Proteins in human blood plasma from adults with and without SARS-CoV-2 infection

Blood plasma was collected from adults in a prospective multicentre cohort that included uninfected controls and people with acute SARS-CoV-2 infection ranging from asymptomatic to critical illness. Plasma proteins were digested with trypsin and Lys-C and measured by data-independent acquisition mass spectrometry. Samples from all severity groups are pooled here, so the list describes plasma from a mixed population and not from healthy people alone.

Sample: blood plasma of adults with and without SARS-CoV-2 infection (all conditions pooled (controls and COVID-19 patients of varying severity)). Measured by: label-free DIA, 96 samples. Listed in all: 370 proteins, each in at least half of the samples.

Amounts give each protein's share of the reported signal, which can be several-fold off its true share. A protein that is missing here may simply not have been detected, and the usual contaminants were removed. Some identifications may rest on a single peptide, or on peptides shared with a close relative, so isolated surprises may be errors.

gene	accession	abundance (ppm)
ALB	P02768	390000
SERPINA1	P01009	47000
IGHG1	P01857	41000
APOA1	P02647	36000
HP	P00738	30000
ORM1	P02763	29000
FGA	P02671	20000
IGHG2	P01859	20000
IGKC	P01834	17000
IGLL5	B9A064	17000
HBB	P68871	15000
A2M	P01023	15000
IGLC3	P0DOY3	15000
FGB	P02675	14000
FGG	P02679	13000
TF	P02787	12000
HBA1	P69905	11000
IGHA1	P01876	11000
SERPINA3	P01011	8500
APOA2	P02652	8400
HPX	P02790	8000
IGKV3-11	P04433	7200
APOC3	P02656	6100
CLU	P10909	6100
GC	P02774	5900
IGHM	P01871	5700
CP	P00450	5200
A1BG	P04217	5000
CFB	P00751	4600
IGHG4	P01861	4400
AHSG	P02765	4400
C9	P02748	4300
C4B	P0C0L5	3900
IGKV3-7	A0A075B6H7	3800
KNG1	P01042	3700
SERPING1	P05155	3600
ITIH4	Q14624	3500
APOB	P04114	3300
SERPINC1	P01008	2900
IGHV3-15	A0A0B4J1V0	2900
SERPIND1	P05546	2800
IGLV3-25	P01717	2700
IGLL1	P15814	2700
IGHV3-7	P01780	2700
PLG	P00747	2500
VTN	P04004	2500
IGKV3-20	P01619	2500
FN1	P02751	2400
LRG1	P02750	2300
ITIH1	P19827	2100
ITIH2	P19823	2100
ORM2	P19652	2100
SERPINF2	P08697	2000
APOE	P02649	2000
TTR	P02766	1900
APCS	P02743	1900
CFH	P08603	1900
PON1	P27169	1900
SAA1	P0DJI8	1700
IGHV1-8	P0DP01	1700
IGKV3D-20	A0A0C4DH25	1700
F2	P00734	1700
IGKV1D-13	A0A0B4J2D9	1600
APOH	P02749	1600
IGKV4-1	P06312	1500
IGKV2-28	A0A075B6P5	1500
AFM	P43652	1500
AGT	P01019	1500
GSN	P06396	1500
APOA4	P06727	1500
APOC2	P02655	1500
IGHV3-64D	A0A0J9YX35	1300
C4A	P0C0L4	1200
IGHV1-69	P01742	1200
APOD	P05090	1200
IGHG3	P01860	1100
CD14	P08571	1100
IGHV6-1	A0A0B4J1U7	1100
C1S	P09871	1100
IGKV2D-29	A0A075B6S2	1000
IGHA2	P01877	920
C8A	P07357	880
C1QC	P02747	860
CA1	P00915	840
IGLV4-69	A0A075B6H9	830
CFI	P05156	830
HPR	P00739	810
CPN2	P22792	790
PROS1	P07225	780
C2	P06681	770
AMBP	P02760	760
SAA4	P35542	760
IGKV3D-15	A0A087WSY6	760
C7	P10643	750
IGKV1D-33	P01593	730
C5	P01031	700
SERPINF1	P36955	680
KLKB1	P03952	670
IGHV3-74	A0A0B4J1X5	660
PRSS3P2	Q8NHM4	650
IGHV4-34	P06331	640
JCHAIN	P01591	640
IGLV7-43	P04211	640
APMAP	Q9HDC9	640
C1R	P00736	630
CRP	P02741	630
IGLV1-47	P01700	610
ITIH3	Q06033	590
C6	P13671	580
IGKV1-6	A0A0C4DH72	580
TGFBI	Q15582	580
APOC1	P02654	560
IGKV2-24	A0A0C4DH68	520
IGKV2-30	P06310	490
C1QB	P02746	480
C4BPA	P04003	480
HBG1	P69891	480
ECM1	Q16610	470
HSPG2	P98160	460
IGKV1D-17	A0A075B6S4	460
SERPINA4	P29622	460
HBD	P02042	450
LGALS3BP	Q08380	430
HRG	P04196	430
LUM	P51884	430
TYMP	P19971	420
ZFHX3	Q15911	410
APOL1	O14791	390
LCN2	P80188	390
FETUB	Q9UGM5	380
C4BPB	P20851	380
TNC	P24821	370
IGKV1-5	P01602	340
SELL	P14151	340
CD5L	O43866	340
SERPINA6	P08185	330
ENPP2	Q13822	310
F12	P00748	300
GLOD4	Q9HC38	300
IGKV6D-41	A0A0C4DH26	300
PGLYRP2	Q96PD5	300
LCAT	P04180	290
VWF	P04275	280
IGKV1D-8	A0A087WSZ0	250
FCN3	O75636	250
IGFALS	P35858	240
APOM	O95445	240
IGHV3-72	A0A0B4J1Y9	240
SERPINA7	P05543	230
C1RL	Q9NZP8	230
IGLV8-61	A0A075B6I0	220
IGLC6	P0CF74	220
IGLV3-21	P80748	220
IGHV5-51	A0A0C4DH38	220
SELENOP	P49908	210
BCHE	P06276	210
GPX3	P22352	200
SHBG	P04278	200
CFHR1	Q03591	200
SAA2	P0DJI9	200
OVOS2	Q6IE36	200
AZGP1	P25311	200
IGKV1D-16	P01601	200
APOA5	Q6Q788	200
CPN1	P15169	190
SFTPA1	Q8IWL2	190
IGLV3-27	P01718	190
PRG4	Q92954	180
IGLV3-10	A0A075B6K4	180
PZP	P20742	170
CFHR3	Q02985	170
MASP1	P48740	170
CAST	P20810	160
PPBP	P02775	160
FBLN1	P23142	150
F13B	P05160	150
OLFM1	Q99784	150
IGHV3-49	A0A0A0MS15	140
IGHV5-10-1	A0A0J9YXX1	140
CPB2	Q96IY4	140
C1QA	P02745	140
LBP	P18428	140
IGLC7	A0M8Q6	130
APOC4	P55056	130
RBP4	P02753	130
ATRN	O75882	130
PROZ	P22891	130
F9	P00740	130
SERPINA5	P05154	120
TALDO1	P37837	120
IGHD	P01880	120
EPHA1	P21709	120
ALDOB	P05062	120
ACTB	P60709	120
LPA	P08519	120
PRDX6	P30041	120
CA2	P00918	120
IGKV1-39	P01597	120
C8B	P07358	110
CLEC3B	P05452	110
PKM	P14618	110
IGKV1-17	P01599	110
VCAN	P13611	100
DDI2	Q5TDH0	100
F10	P00742	100
F5	P12259	100
APOF	Q13790	95
GPLD1	P80108	94
CNDP1	Q96KN2	94
HABP2	Q14520	93
IGHV4-4	A0A075B6R2	90
IGHV3-23	P01764	90
IGLV3-19	P01714	86
IGHV4-28	A0A0C4DH34	85
PIGR	P01833	84
SELP	P16109	84
IGHV3-66	A0A0C4DH42	82
IGKV1-16	P04430	82
IGHV3-73	A0A0B4J1V6	82
IGKV1-37	A0A075B6S9	81
THBS1	P07996	81
C8G	P07360	79
ACTBL2	Q562R1	79
BOLA2	Q9H3K6	78
PRDX2	P32119	78
CFHR5	Q9BXR6	77
FCGR3A	P08637	73
IGKV6-21	A0A0C4DH24	71
IGKV1-9	A0A0C4DH69	70
B2M	P61769	68
LDHA	P00338	67
CFD	P00746	67
IGHV2-26	A0A0B4J1V2	66
BLVRB	P30043	66
FLNA	P21333	66
IGFBP3	P17936	64
PROC	P04070	64
COLEC11	Q9BWP8	62
MASP2	O00187	61
BTD	P43251	61
IGHV1-18	A0A0C4DH31	61
IGHV1-45	A0A0A0MS14	59
SERPINA10	Q9UK55	59
ACTA1	P68133	58
IGHV1-24	A0A0C4DH33	58
IGLV2-18	A0A075B6J9	57
CD44	P16070	56
S100A9	P06702	56
IGLV3-9	A0A075B6K5	56
TLN1	Q9Y490	55
S100A8	P05109	53
COMP	P49747	53
F13A1	P00488	53
F11	P03951	53
CST3	P01034	52
MBL2	P11226	49
BPGM	P07738	48
MST1	P26927	48
SPINK5	Q9NQ38	48
LCP1	P13796	48
IGHV3-38	A0A0C4DH36	47
HGFAC	Q04756	47
IGHV2-70	P01814	47
CDH5	P33151	46
QSOX1	O00391	45
IGHV3-43D	P0DP04	45
TFRC	P02786	44
CPSF2	Q9P2I0	44
ADIPOQ	Q15848	44
IDH1	O75874	42
IGLV3-12	A0A075B6K2	42
PF4	P02776	41
VCAM1	P19320	41
SOD3	P08294	39
IL1RAP	Q9NPH3	39
IGHV1-2	P23083	38
SLC38A10	Q9HBR0	38
GP1BA	P07359	38
YWHAZ	P63104	37
CHGA	P10645	37
CRTAC1	Q9NQ79	36
DBH	P09172	35
CAT	P04040	35
VASN	Q6EMK4	34
NID1	P14543	33
IGHV1-69-2	A0A0G2JMI3	32
FGL1	Q08830	31
GAPDH	P04406	31
OAF	Q86UD1	31
LTA4H	P09960	30
IGKV1-27	A0A075B6S5	30
GGH	Q92820	30
LDHB	P07195	29
IGHV3-35	A0A0C4DH35	29
FCGBP	Q9Y6R7	29
MAN1A1	P33908	29
IGLV9-49	A0A0B4J1Y8	29
POTEKP	Q9BYX7	27
IGHV3-30	P01768	27
CHL1	O00533	27
LTF	P02788	26
PVR	P15151	25
IGHV4-38-2	P0DP08	25
IGHV2-5	P01817	25
HEG1	Q9ULI3	24
ANPEP	P15144	24
S100A4	P26447	23
PON3	Q15166	22
IGHV3-13	P01766	21
COLEC10	Q9Y6Z7	21
PLTP	P55058	21
CD163	Q86VB7	21
NCAM1	P13591	21
PTGDS	P41222	21
YWHAQ	P27348	20
AXL	P30530	19
CDH1	P12830	18
IGLV1-36	A0A0B4J1U3	18
IGKV2-40	A0A087WW87	18
HSPA5	P11021	17
CFHR4	Q92496	17
PLXDC2	Q6UX71	17
FCN2	Q15485	17
HSP90B1	P14625	16
PTPRG	P23470	15
GNPTG	Q9UJJ9	15
ABI3BP	Q7Z7G0	15
ALCAM	Q13740	13
SFTPB	P07988	13
COL6A3	P12111	13
IGLV5-37	A0A075B6J1	13
PEPD	P12955	12
CALM1	P0DP23	12
CTSD	P07339	10
IGLV4-60	A0A075B6I1	10
HSPA8	P11142	9.9
SOD1	P00441	8.9
VNN1	O95497	8.8
PGK1	P00558	8.8
IGKV1-8	A0A0C4DH67	8.7
S100A6	P06703	8.6
TNXB	P22105	8.5
LYVE1	Q9Y5Y7	7.8
ICOSLG	O75144	7.5
SLC4A1	P02730	7.4
PTPRJ	Q12913	7.1
MMRN1	Q13201	7.1
F7	P08709	7
GLIPR2	Q9H4G4	6.8
MSN	P26038	6.8
ALAD	P13716	6.5
TMSB4X	P62328	6.2
PCSK9	Q8NBP7	6
NRP1	O14786	5.9
LYZ	P61626	5.9
SPARCL1	Q14515	5.8
PI16	Q6UXB8	5.4
CDH13	P55290	5.3
RAN	P62826	4.8
OIT3	Q8WWZ8	4.5
VCL	P18206	4.5
ALDOA	P04075	3.5
INHBE	P58166	3.5
CTSZ	Q9UBR2	3.5
SERPINA11	Q86U17	3
TPI1	P60174	2.9
IGFBP7	Q16270	2.8
PCYOX1	Q9UHG3	2.7
IGFBP6	P24592	2.3
ITLN1	Q8WWA0	2.2

Values are each protein's share of the total measured intensity, not absolute concentrations. Albumin leads the list, followed by the other classic high-abundance plasma proteins: alpha-1-antitrypsin, immunoglobulins, apolipoprotein A-I, haptoglobin, fibrinogen chains and transferrin. Acute-phase proteins such as alpha-1-acid glycoprotein and alpha-1-antichymotrypsin rank high, which fits a cohort that includes many infected patients. Hemoglobin chains and red-cell enzymes such as bisphosphoglycerate mutase probably reflect some red blood cell lysis during sample handling.